== Glutaminyl-peptide cyclotransferase (QPCT) in Sus scrofa ==

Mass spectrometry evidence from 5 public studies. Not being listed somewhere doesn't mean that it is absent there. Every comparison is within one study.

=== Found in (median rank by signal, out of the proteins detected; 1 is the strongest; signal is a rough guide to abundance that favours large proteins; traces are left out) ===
- pituitary gland; rank 560 of 6400 (1 study)
- blood plasma; rank 640 of 1000 (1 study)
- pancreas; rank 2800 of 6900 (1 study)
- granulosa cells; rank 2200 of 3100 (1 study)

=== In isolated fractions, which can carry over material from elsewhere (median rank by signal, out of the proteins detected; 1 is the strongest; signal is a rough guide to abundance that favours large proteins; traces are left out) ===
- seminal plasma, extracellular vesicles; rank 170 of 1200 (1 study)